ATP6V1B2, V-type proton ATPase subunit B, brain isoform in Bos taurus

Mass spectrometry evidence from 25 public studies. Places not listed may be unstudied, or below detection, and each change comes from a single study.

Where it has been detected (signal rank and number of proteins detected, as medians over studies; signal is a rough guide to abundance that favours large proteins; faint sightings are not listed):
cerebral cortex; rank 75 of 1200 (1 study)
arcuate nucleus; rank 150 of 4300 (1 study)
myoblasts; rank 270 of 4800 (1 study)
anterior pituitary; rank 380 of 3800 (1 study)
granulosa cells; rank 460 of 4100 (1 study)
blastocyst; rank 390 of 2200 (2 studies, 280 to 500)
kidney; rank 660 of 5200 (1 study)
endometrial epithelial cells; rank 410 of 1700 (1 study)
embryo; rank 420 of 1700 (1 study)
oocytes; rank 310 of 700 (2 studies, 250 to 360)
peripheral blood lymphocytes; rank 510 of 1900 (1 study)
submandibular gland; rank 770 of 3100 (1 study)
soft palate epithelial cells (Bos taurus with Foot-and-mouth disease virus); rank 700 of 2400 (1 study)
rumen epithelium; rank 780 of 3000 (1 study)
milk somatic cells; rank 580 of 1500 (1 study)
sperm; rank 640 of 1700 (3 studies, 610 to 920)
corpus luteum; rank 720 of 1700 (1 study)
testis; rank 1200 of 4400 (1 study)
4-6 cell embryo; rank 780 of 1600 (1 study)
8-12 cell embryo; rank 790 of 1600 (1 study)
vitreous humor; rank 720 of 1200 (1 study)
MDBK cells; rank 1200 of 3100 (1 study)
MDBK cells (Bos taurus with Caprine alphaherpesvirus 1); rank 1300 of 3100 (1 study)

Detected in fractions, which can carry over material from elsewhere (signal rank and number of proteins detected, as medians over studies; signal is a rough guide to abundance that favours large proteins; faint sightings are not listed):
rod outer segments, membranes; rank 75 of 2900 (1 study)
seminal plasma, extracellular vesicles; rank 240 of 1800 (1 study)
vitreous humor, extracellular vesicles; rank 200 of 970 (1 study)

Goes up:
pregnancy month >7 vs month 1-2 — corpus luteum of German Fleckvieh dairy cows — 1.7× (n=8)
blastocyst vs 8-12 cell stage — pools of 4 in vivo-developed embryos from Holstein donor cows — 2.7× (n=4)